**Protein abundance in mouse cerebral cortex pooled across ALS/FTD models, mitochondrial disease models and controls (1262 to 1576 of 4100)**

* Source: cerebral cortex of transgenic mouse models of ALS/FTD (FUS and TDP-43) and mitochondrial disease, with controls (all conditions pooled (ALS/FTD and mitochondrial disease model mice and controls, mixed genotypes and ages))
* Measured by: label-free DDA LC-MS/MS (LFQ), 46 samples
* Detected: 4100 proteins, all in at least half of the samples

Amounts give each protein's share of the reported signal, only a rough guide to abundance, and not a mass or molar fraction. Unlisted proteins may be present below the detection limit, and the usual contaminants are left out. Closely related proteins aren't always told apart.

| Gene name | Protein name | Amount (ppm) | Detected in |
| --- | --- | --- | --- |
| Kras | GTPase KRas | 66 | 43/46 |
| Psmb2 | Proteasome subunit beta type-2 | 66 | 45/46 |
| Srgap3 | SLIT-ROBO Rho GTPase-activating protein 3 | 66 | 45/46 |
| Iqsec2 | IQ motif and SEC7 domain-containing protein 2 | 66 | 45/46 |
| Grm2 | Metabotropic glutamate receptor 2 | 66 | 43/46 |
| Sult4a1 | Sulfotransferase 4A1 | 66 | 46/46 |
| Brk1 | Protein BRICK1 | 66 | 45/46 |
| Src | Proto-oncogene tyrosine-protein kinase Src | 66 | 46/46 |
| Rdx | Radixin | 66 | 45/46 |
| Twf1 | Twinfilin-1 | 66 | 46/46 |
| Farp1 | FERM, ARHGEF and pleckstrin domain-containing protein 1 | 66 | 45/46 |
| Madd | MAP kinase-activating death domain protein | 66 | 45/46 |
| Tars1 | Threonine--tRNA ligase 1, cytoplasmic | 66 | 46/46 |
| Trap1 | Heat shock protein 75 kDa, mitochondrial | 65 | 45/46 |
| Txnrd1 | Thioredoxin reductase 1, cytoplasmic | 65 | 46/46 |
| Hacd3 | Very-long-chain (3R)-3-hydroxyacyl-CoA dehydratase 3 | 65 | 45/46 |
| Itsn1 | Intersectin-1 | 65 | 46/46 |
| Cdh2 | Cadherin-2 | 65 | 44/46 |
| Rps21 | Small ribosomal subunit protein eS21 | 65 | 46/46 |
| Cyfip1 | Cytoplasmic FMR1-interacting protein 1 | 65 | 46/46 |
| Thnsl1 | Threonine synthase-like 1 | 65 | 45/46 |
| Mfn2 | Mitofusin-2 | 65 | 46/46 |
| Pex5l | PEX5-related protein | 65 | 46/46 |
| Rogdi | Protein rogdi homolog | 65 | 46/46 |
| Acyp1 | Acylphosphatase-1 | 65 | 45/46 |
| Lgi3 | Leucine-rich repeat LGI family member 3 | 65 | 46/46 |
| Hgs | Hepatocyte growth factor-regulated tyrosine kinase substrate | 65 | 45/46 |
| Serbp1 | SERPINE1 mRNA-binding protein 1 | 65 | 45/46 |
| Sorbs2 | Sorbin and SH3 domain-containing protein 2 | 65 | 44/46 |
| Rap1b | Ras-related protein Rap-1b | 65 | 41/46 |
| Rab3b | Ras-related protein Rab-3B | 64 | 44/46 |
| Pdcd6 | Programmed cell death protein 6 | 64 | 45/46 |
| Inpp4a | Inositol polyphosphate-4-phosphatase type I A | 64 | 45/46 |
| Wdr37 | WD repeat-containing protein 37 | 64 | 45/46 |
| Suclg2 | Succinate--CoA ligase [GDP-forming] subunit beta, mitochondrial | 64 | 46/46 |
| Atad3a | ATPase family AAA domain-containing protein 3A | 64 | 46/46 |
| Vwa5a | von Willebrand factor A domain-containing protein 5A | 64 | 46/46 |
| Cops3 | COP9 signalosome complex subunit 3 | 64 | 45/46 |
| Fhl1 | Four and a half LIM domains protein 1 | 64 | 46/46 |
| Slc44a1 | Choline transporter-like protein 1 | 64 | 46/46 |
| Tfrc | Transferrin receptor protein 1 | 64 | 46/46 |
| Kars | Lysine--tRNA ligase | 64 | 44/46 |
| Xpo7 | Exportin-7 | 64 | 46/46 |
| Aco1 | Cytoplasmic aconitate hydratase | 63 | 46/46 |
| Lrrfip2 | Leucine-rich repeat flightless-interacting protein 2 | 63 | 45/46 |
| Srsf2 | Serine/arginine-rich splicing factor 2 | 63 | 46/46 |
| Ddx17 | Probable ATP-dependent RNA helicase DDX17 | 63 | 45/46 |
| Abi2 | Abl interactor 2 | 63 | 45/46 |
| Cat | Catalase | 63 | 45/46 |
| Cend1 | Cell cycle exit and neuronal differentiation protein 1 | 63 | 46/46 |
| Gas7 | Growth arrest-specific protein 7 | 63 | 37/46 |
| Abhd12 | Lysophosphatidylserine lipase ABHD12 | 63 | 46/46 |
| Ddost | Dolichyl-diphosphooligosaccharide--protein glycosyltransferase 48 kDa subunit | 63 | 46/46 |
| Dpp3 | Dipeptidyl peptidase 3 | 63 | 46/46 |
| Eif5 | Eukaryotic translation initiation factor 5 | 63 | 46/46 |
| Fxyd7 | FXYD domain-containing ion transport regulator 7 | 63 | 43/46 |
| Mtnd1 | NADH-ubiquinone oxidoreductase chain 1 | 63 | 41/46 |
| Rnpep | Aminopeptidase B | 62 | 45/46 |
| Tbcb | Tubulin-folding cofactor B | 62 | 46/46 |
| Huwe1 | E3 ubiquitin-protein ligase HUWE1 | 62 | 46/46 |
| Cdipt | CDP-diacylglycerol--inositol 3-phosphatidyltransferase | 62 | 45/46 |
| Nt5c | 5'(3')-deoxyribonucleotidase, cytosolic type | 62 | 37/46 |
| Ppp1r9a | Neurabin-1 | 61 | 45/46 |
| Erh | Enhancer of rudimentary homolog | 61 | 45/46 |
| Rps17 | Small ribosomal subunit protein eS17 | 61 | 44/46 |
| Cyb5a | Cytochrome b5 | 61 | 43/46 |
| Nptx1 | Neuronal pentraxin-1 | 61 | 44/46 |
| Mtx2 | Metaxin-2 | 61 | 44/46 |
| Hdhd2 | Haloacid dehalogenase-like hydrolase domain-containing protein 2 | 61 | 45/46 |
| Copb1 | Coatomer subunit beta | 61 | 46/46 |
| Myh14 | Myosin-14 | 61 | 46/46 |
| Stam | Signal transducing adapter molecule 1 | 61 | 45/46 |
| Phpt1 | 14 kDa phosphohistidine phosphatase | 60 | 45/46 |
| Ndufa3 | NADH dehydrogenase [ubiquinone] 1 alpha subcomplex subunit 3 | 60 | 45/46 |
| Synpr | Synaptoporin | 60 | 45/46 |
| Rcn2 | Reticulocalbin-2 | 60 | 45/46 |
| Rpl19 | Large ribosomal subunit protein eL19 | 60 | 44/46 |
| Slc25a25 | Mitochondrial adenyl nucleotide antiporter SLC25A25 | 60 | 46/46 |
| Prepl | Prolyl endopeptidase-like | 60 | 46/46 |
| Kcnc3 | Voltage-gated potassium channel KCNC3 | 60 | 46/46 |
| Ipo7 | Importin-7 | 59 | 46/46 |
| Rims1 | Regulating synaptic membrane exocytosis protein 1 | 59 | 44/46 |
| Aspa | Aspartoacylase | 59 | 42/46 |
| Psmb4 | Proteasome subunit beta type-4 | 59 | 46/46 |
| Wbp2 | WW domain-binding protein 2 | 59 | 44/46 |
| Sumo2 | Small ubiquitin-related modifier 2 | 59 | 44/46 |
| Usp48 | Ubiquitin carboxyl-terminal hydrolase 48 | 59 | 37/46 |
| Gsr | Glutathione reductase, mitochondrial | 59 | 45/46 |
| Scai | Protein SCAI | 58 | 46/46 |
| Por | NADPH--cytochrome P450 reductase | 58 | 46/46 |
| Srm | Spermidine synthase | 58 | 46/46 |
| Akap12 | A-kinase anchor protein 12 | 58 | 46/46 |
| Fermt2 | Fermitin family homolog 2 | 58 | 46/46 |
| Psmb7 | Proteasome subunit beta type-7 | 58 | 46/46 |
| Clasp1 | CLIP-associating protein 1 | 58 | 46/46 |
| Tsn | Translin | 58 | 45/46 |
| Rbbp4 | Histone-binding protein RBBP4 | 58 | 46/46 |
| Rps28 | Small ribosomal subunit protein eS28 | 58 | 46/46 |
| Pmp2 | Myelin P2 protein | 58 | 33/46 |
| Cacnb4 | Voltage-dependent L-type calcium channel subunit beta-4 | 57 | 45/46 |
| Ptms | Parathymosin | 57 | 41/46 |
| Stmn2 | Stathmin-2 | 57 | 45/46 |
| Ezr | Ezrin | 57 | 45/46 |
| Vta1 | Vacuolar protein sorting-associated protein VTA1 homolog | 57 | 46/46 |
| Fis1 | Mitochondrial fission 1 protein | 57 | 43/46 |
| H1-5 | Histone H1.5 | 57 | 44/46 |
| Srr | Serine racemase | 57 | 36/46 |
| Atp6v1g1 | V-type proton ATPase subunit G 1 | 57 | 46/46 |
| Prkca | Protein kinase C alpha type | 57 | 44/46 |
| Lypla2 | Acyl-protein thioesterase 2 | 57 | 44/46 |
| Unc13a | Protein unc-13 homolog A | 57 | 43/46 |
| Mrpl12 | Large ribosomal subunit protein bL12m | 57 | 46/46 |
| Plpbp | Pyridoxal phosphate homeostasis protein | 57 | 46/46 |
| Adsl | Adenylosuccinate lyase | 56 | 46/46 |
| Pitpnm1 | Membrane-associated phosphatidylinositol transfer protein 1 | 56 | 46/46 |
| Atad1 | Outer mitochondrial transmembrane helix translocase | 56 | 46/46 |
| Srsf7 | Serine/arginine-rich splicing factor 7 | 56 | 44/46 |
| Erp44 | Endoplasmic reticulum resident protein 44 | 56 | 46/46 |
| Ilf3 | Interleukin enhancer-binding factor 3 | 56 | 44/46 |
| Grm5 | Metabotropic glutamate receptor 5 | 56 | 46/46 |
| Chordc1 | Cysteine and histidine-rich domain-containing protein 1 | 56 | 44/46 |
| Decr1 | 2,4-dienoyl-CoA reductase [(3E)-enoyl-CoA-producing], mitochondrial | 56 | 46/46 |
| Tagln | Transgelin | 56 | 42/46 |
| Mt-Cyb | Cytochrome b | 56 | 36/46 |
| Tbc1d24 | TBC1 domain family member 24 | 55 | 46/46 |
| Pitpnm2 | Membrane-associated phosphatidylinositol transfer protein 2 | 55 | 46/46 |
| Sub1 | Activated RNA polymerase II transcriptional coactivator p15 | 55 | 44/46 |
| Prpf8 | Pre-mRNA-processing-splicing factor 8 | 55 | 46/46 |
| Twf2 | Twinfilin-2 | 55 | 44/46 |
| Tspan2 | Tetraspanin-2 | 55 | 43/46 |
| Gnl1 | Guanine nucleotide-binding protein-like 1 | 55 | 44/46 |
| Rps23 | Small ribosomal subunit protein uS12 | 55 | 45/46 |
| Snrnp200 | U5 small nuclear ribonucleoprotein 200 kDa helicase | 55 | 46/46 |
| Timm8a1 | Mitochondrial import inner membrane translocase subunit Tim8 A | 55 | 45/46 |
| Pnp | Purine nucleoside phosphorylase | 55 | 46/46 |
| Hmox2 | Heme oxygenase 2 | 55 | 46/46 |
| Ptbp2 | Polypyrimidine tract-binding protein 2 | 55 | 45/46 |
| Impact | Protein IMPACT | 55 | 43/46 |
| Cul2 | Cullin-2 | 55 | 46/46 |
| Rpl31 | Large ribosomal subunit protein eL31 | 54 | 45/46 |
| Pde1a | Dual specificity calcium/calmodulin-dependent 3',5'-cyclic nucleotide phosphodiesterase 1A | 54 | 40/46 |
| Ubr4 | E3 ubiquitin-protein ligase UBR4 | 54 | 45/46 |
| Agap2 | Arf-GAP with GTPase, ANK repeat and PH domain-containing protein 2 | 54 | 38/46 |
| Rps26 | Small ribosomal subunit protein eS26 | 54 | 45/46 |
| Hadh | Hydroxyacyl-coenzyme A dehydrogenase, mitochondrial | 54 | 45/46 |
| Erlin2 | Erlin-2 | 54 | 46/46 |
| Dhx15 | ATP-dependent RNA helicase DHX15 | 54 | 46/46 |
| Lrrc59 | Leucine-rich repeat-containing protein 59 | 54 | 46/46 |
| Snx12 | Sorting nexin-12 | 54 | 45/46 |
| Syt7 | Synaptotagmin-7 | 54 | 45/46 |
| Tln1 | Talin-1 | 54 | 46/46 |
| Arf6 | ADP-ribosylation factor 6 | 54 | 42/46 |
| Plaa | Phospholipase A-2-activating protein | 54 | 45/46 |
| Rab21 | Ras-related protein Rab-21 | 54 | 45/46 |
| Acot11 | Acyl-coenzyme A thioesterase 11 | 54 | 46/46 |
| Ttc7b | Tetratricopeptide repeat protein 7B | 54 | 46/46 |
| G3bp2 | Ras GTPase-activating protein-binding protein 2 | 54 | 46/46 |
| Mpst | 3-mercaptopyruvate sulfurtransferase | 53 | 45/46 |
| Inpp1 | Inositol polyphosphate 1-phosphatase | 53 | 45/46 |
| Tprg1l | Tumor protein p63-regulated gene 1-like protein | 53 | 45/46 |
| Cit | Citron Rho-interacting kinase | 53 | 46/46 |
| Eif3l | Eukaryotic translation initiation factor 3 subunit L | 53 | 44/46 |
| Nfs1 | Cysteine desulfurase | 53 | 44/46 |
| Cenpv | Centromere protein V | 53 | 45/46 |
| Snx5 | Sorting nexin-5 | 53 | 46/46 |
| Hnrnpdl | Heterogeneous nuclear ribonucleoprotein D-like | 53 | 45/46 |
| Tmed10 | Transmembrane emp24 domain-containing protein 10 | 53 | 45/46 |
| Nceh1 | Neutral cholesterol ester hydrolase 1 | 53 | 44/46 |
| Pgls | 6-phosphogluconolactonase | 53 | 45/46 |
| Kcnj10 | ATP-sensitive inward rectifier potassium channel 10 | 52 | 45/46 |
| Vps26a | Vacuolar protein sorting-associated protein 26A | 52 | 45/46 |
| Rab3gap2 | Rab3 GTPase-activating protein non-catalytic subunit | 52 | 45/46 |
| Nf1 | Neurofibromin | 52 | 46/46 |
| Fkbp8 | Peptidyl-prolyl cis-trans isomerase FKBP8 | 52 | 45/46 |
| Camk4 | Calcium/calmodulin-dependent protein kinase type IV | 52 | 43/46 |
| Fkbp3 | Peptidyl-prolyl cis-trans isomerase FKBP3 | 52 | 45/46 |
| D430041D05Rik | RIKEN cDNA D430041D05 gene | 52 | 38/46 |
| Acadm | Medium-chain specific acyl-CoA dehydrogenase, mitochondrial | 52 | 46/46 |
| Agap3 | Arf-GAP with GTPase, ANK repeat and PH domain-containing protein 3 | 52 | 46/46 |
| Ddx6 | Probable ATP-dependent RNA helicase DDX6 | 52 | 46/46 |
| Pcyox1 | Prenylcysteine oxidase 1 | 52 | 42/46 |
| Efr3b | Protein EFR3 homolog B | 52 | 44/46 |
| Sh3bgrl3 | SH3 domain-binding glutamic acid-rich-like protein 3 | 52 | 45/46 |
| Ckap4 | Cytoskeleton-associated protein 4 | 51 | 45/46 |
| Eif2s2 | Eukaryotic translation initiation factor 2 subunit 2 | 51 | 46/46 |
| Tomm22 | Mitochondrial import receptor subunit TOM22 homolog | 51 | 45/46 |
| Ccar1 | Cell division cycle and apoptosis regulator protein 1 | 51 | 42/46 |
| Eif3e | Eukaryotic translation initiation factor 3 subunit E | 51 | 46/46 |
| Hapln2 | Hyaluronan and proteoglycan link protein 2 | 51 | 45/46 |
| Ptprs | Receptor-type tyrosine-protein phosphatase S | 51 | 43/46 |
| U2af2 | Splicing factor U2AF 65 kDa subunit | 51 | 43/46 |
| Sec24c | SEC24 homolog C, COPII coat complex component | 51 | 46/46 |
| Nrgn | Neurogranin | 51 | 39/46 |
| Sec23a | Protein transport protein Sec23A | 51 | 46/46 |
| Snrpd2 | Small nuclear ribonucleoprotein Sm D2 | 51 | 44/46 |
| Cd82 | CD82 antigen | 51 | 45/46 |
| Ppm1h | Protein phosphatase 1H | 51 | 44/46 |
| Ak4 | Adenylate kinase 4, mitochondrial | 51 | 43/46 |
| Nampt | Nicotinamide phosphoribosyltransferase | 51 | 45/46 |
| Clvs1 | Clavesin-1 | 51 | 42/46 |
| Nptxr | Neuronal pentraxin receptor | 51 | 45/46 |
| Slc38a3 | Sodium-coupled neutral amino acid transporter 3 | 51 | 45/46 |
| Cmas | N-acylneuraminate cytidylyltransferase | 51 | 46/46 |
| Sec14l2 | SEC14-like protein 2 | 51 | 44/46 |
| Timm44 | Mitochondrial import inner membrane translocase subunit TIM44 | 51 | 46/46 |
| Caprin1 | Caprin-1 | 50 | 46/46 |
| Stxbp5 | Syntaxin-binding protein 5 | 50 | 45/46 |
| Cd38 | ADP-ribosyl cyclase/cyclic ADP-ribose hydrolase 1 | 50 | 39/46 |
| Dhrs1 | Dehydrogenase/reductase SDR family member 1 | 50 | 46/46 |
| Lin7c | Protein lin-7 homolog C | 50 | 45/46 |
| Tpd52l2 | Tumor protein D52-like 2 | 50 | 46/46 |
| Rbbp9 | Serine hydrolase RBBP9 | 50 | 46/46 |
| Mtor | Serine/threonine-protein kinase mTOR | 50 | 46/46 |
| Txndc17 | Thioredoxin domain-containing protein 17 | 50 | 46/46 |
| Relch | RAB11-binding protein RELCH | 50 | 42/46 |
| Rps10 | Small ribosomal subunit protein eS10 | 50 | 46/46 |
| Acot1 | Acyl-coenzyme A thioesterase 1 | 50 | 46/46 |
| Khdrbs1 | KH domain-containing, RNA-binding, signal transduction-associated protein 1 | 50 | 45/46 |
| Pspc1 | Paraspeckle component 1 | 50 | 44/46 |
| Acaca | Acetyl-CoA carboxylase 1 | 50 | 45/46 |
| Rab5c | Ras-related protein Rab-5C | 50 | 45/46 |
| Gng10 | Guanine nucleotide-binding protein G(I)/G(S)/G(O) subunit gamma-10 | 50 | 44/46 |
| Psmd8 | 26S proteasome non-ATPase regulatory subunit 8 | 50 | 46/46 |
| Plcl1 | Inactive phospholipase C-like protein 1 | 49 | 46/46 |
| Hapln4 | Hyaluronan and proteoglycan link protein 4 | 49 | 45/46 |
| Eea1 | Early endosome antigen 1 | 49 | 46/46 |
| Ngef | Ephexin-1 | 49 | 40/46 |
| Atox1 | Copper transport protein ATOX1 | 49 | 44/46 |
| Hspg2 | Basement membrane-specific heparan sulfate proteoglycan core protein | 49 | 45/46 |
| Cryz | Quinone oxidoreductase | 49 | 45/46 |
| Ube3a | Ubiquitin-protein ligase E3A | 49 | 44/46 |
| Rimbp2 | RIMS-binding protein 2 | 49 | 40/46 |
| Psmd4 | 26S proteasome non-ATPase regulatory subunit 4 | 49 | 44/46 |
| Exog | Nuclease EXOG, mitochondrial | 49 | 45/46 |
| Enpp6 | Glycerophosphocholine cholinephosphodiesterase ENPP6 | 49 | 45/46 |
| Nae1 | NEDD8-activating enzyme E1 regulatory subunit | 49 | 44/46 |
| Hdgf | Hepatoma-derived growth factor | 49 | 44/46 |
| Osbpl1a | Oxysterol-binding protein-related protein 1 | 49 | 43/46 |
| Klc2 | Kinesin light chain | 49 | 44/46 |
| Rab6b | Ras-related protein Rab-6B | 49 | 43/46 |
| Tmem30a | Cell cycle control protein 50A | 49 | 44/46 |
| Mars1 | Methionine--tRNA ligase, cytoplasmic | 48 | 46/46 |
| Ide | Insulin-degrading enzyme | 48 | 46/46 |
| Gripap1 | GRIP1-associated protein 1 | 48 | 45/46 |
| Rpl35 | Large ribosomal subunit protein uL29 | 48 | 45/46 |
| Snph | Syntaphilin | 48 | 46/46 |
| Ubqln1 | Ubiquilin-1 | 48 | 43/46 |
| Sparcl1 | SPARC-like protein 1 | 48 | 46/46 |
| Dync1i2 | Cytoplasmic dynein 1 intermediate chain 2 | 48 | 45/46 |
| Psmd7 | 26S proteasome non-ATPase regulatory subunit 7 | 48 | 44/46 |
| Serpinb1b | Leukocyte elastase inhibitor B | 48 | 37/46 |
| Lgalsl | Galectin-related protein | 48 | 45/46 |
| Gnpda1 | Glucosamine-6-phosphate deaminase 1 | 48 | 46/46 |
| Rplp1 | Large ribosomal subunit protein P1 | 48 | 41/46 |
| Rgs6 | Regulator of G-protein signaling 6 | 48 | 45/46 |
| Ociad1 | OCIA domain-containing protein 1 | 48 | 45/46 |
| Sh3bgrl | Adapter Sh3bgrl | 47 | 46/46 |
| Fsd1 | Fibronectin type III and SPRY domain-containing protein 1 | 47 | 46/46 |
| Rpl28 | Large ribosomal subunit protein eL28 | 47 | 45/46 |
| Nedd8 | Ubiquitin-like protein NEDD8 | 47 | 45/46 |
| Trim3 | Tripartite motif-containing protein 3 | 47 | 46/46 |
| Cyp46a1 | Cholesterol 24-hydroxylase | 47 | 44/46 |
| RTRAF | RNA transcription, translation and transport factor protein | 47 | 46/46 |
| Agpat3 | 1-acyl-sn-glycerol-3-phosphate acyltransferase gamma | 47 | 46/46 |
| Rnf14 | E3 ubiquitin-protein ligase RNF14 | 47 | 45/46 |
| Acsl3 | Fatty acid CoA ligase Acsl3 | 47 | 45/46 |
| Psmd14 | 26S proteasome non-ATPase regulatory subunit 14 | 47 | 44/46 |
| Adgrl1 | Adhesion G protein-coupled receptor L1 | 46 | 42/46 |
| Nckipsd | NCK-interacting protein with SH3 domain | 46 | 46/46 |
| Chmp4b | Charged multivesicular body protein 4b | 46 | 45/46 |
| Cnksr2 | Connector enhancer of kinase suppressor of ras 2 | 46 | 39/46 |
| Crkl | Crk-like protein | 46 | 44/46 |
| Lama2 | Laminin subunit alpha-2 | 46 | 45/46 |
| Rps24 | Small ribosomal subunit protein eS24 | 46 | 46/46 |
| Arl3 | ADP-ribosylation factor-like protein 3 | 46 | 42/46 |
| Ehd1 | EH domain-containing protein 1 | 46 | 46/46 |
| Gspt1 | Eukaryotic peptide chain release factor GTP-binding subunit ERF3A | 46 | 46/46 |
| Cbx3 | Chromobox protein homolog 3 | 46 | 46/46 |
| Cops7a | COP9 signalosome complex subunit 7a | 46 | 43/46 |
| Elavl4 | ELAV-like protein 4 | 46 | 46/46 |
| Epm2aip1 | EPM2A-interacting protein 1 | 46 | 44/46 |
| Olfm1 | Noelin | 46 | 46/46 |
| Uggt1 | UDP-glucose:glycoprotein glucosyltransferase 1 | 46 | 46/46 |
| Ablim1 | Actin-binding LIM protein 1 | 46 | 45/46 |
| Acaa1a/Acaa1b | 3-ketoacyl-CoA thiolase A, peroxisomal | 46 | 43/46 |
| Mtap | S-methyl-5'-thioadenosine phosphorylase | 46 | 46/46 |
| Pdk3 | [Pyruvate dehydrogenase (acetyl-transferring)] kinase isozyme 3, mitochondrial | 45 | 45/46 |
| Dlgap4 | Disks large-associated protein 4 | 45 | 45/46 |
| Pfdn2 | Prefoldin subunit 2 | 45 | 45/46 |
| Kcna2 | Potassium voltage-gated channel subfamily A member 2 | 45 | 45/46 |
| Hnrnph2 | Heterogeneous nuclear ribonucleoprotein H2 | 45 | 45/46 |
| Kctd12 | BTB/POZ domain-containing protein KCTD12 | 45 | 45/46 |
| Rab3gap1 | Rab3 GTPase-activating protein catalytic subunit | 45 | 46/46 |
| Gsk3a | Glycogen synthase kinase-3 alpha | 45 | 44/46 |
| Arhgef7 | Rho guanine nucleotide exchange factor 7 | 45 | 45/46 |
| Psmd9 | 26S proteasome non-ATPase regulatory subunit 9 | 45 | 45/46 |
| Actbl2 | Beta-actin-like protein 2 | 45 | 43/46 |
| Slc24a2 | Sodium/potassium/calcium exchanger 2 | 45 | 44/46 |
| Sh3gl1 | Endophilin-A2 | 45 | 45/46 |
| Rap2a | Ras-related protein Rap-2a | 45 | 44/46 |
| Stx7 | Syntaxin-7 | 45 | 45/46 |
| Glg1 | Golgi apparatus protein 1 | 45 | 46/46 |
| Hectd4 | HECT domain E3 ubiquitin protein ligase 4 | 45 | 44/46 |
| Cul1 | Cullin-1 | 45 | 44/46 |
| Eif4b | Eukaryotic translation initiation factor 4B | 45 | 45/46 |
| Rap1gap2 | Rap1 GTPase-activating protein 2 | 45 | 46/46 |
| Upf1 | Regulator of nonsense transcripts 1 | 45 | 45/46 |
| Prxl2b | Prostamide/prostaglandin F synthase | 44 | 46/46 |
| Ptma | Prothymosin alpha | 44 | 45/46 |
| Cars1 | Cysteine--tRNA ligase, cytoplasmic | 44 | 46/46 |
| Fdps | Farnesyl pyrophosphate synthase | 44 | 45/46 |
| Ampd2 | AMP deaminase 2 | 44 | 44/46 |
| Prkacb | cAMP-dependent protein kinase catalytic subunit beta | 44 | 45/46 |
| Arcn1 | Coatomer subunit delta | 44 | 46/46 |
| Rheb | GTP-binding protein Rheb | 44 | 46/46 |